**Oryza sativa Os04g0378200, Os04g0378200 protein**

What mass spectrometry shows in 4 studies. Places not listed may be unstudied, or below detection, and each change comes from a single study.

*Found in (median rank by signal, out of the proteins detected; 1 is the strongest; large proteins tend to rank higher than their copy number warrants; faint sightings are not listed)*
- cultured cells	#1100 of 1900 (1 study)
- leaf	#3300 of 6800 (2 studies, 3300 to 3400)
- seedling	#2800 of 4200 (1 study)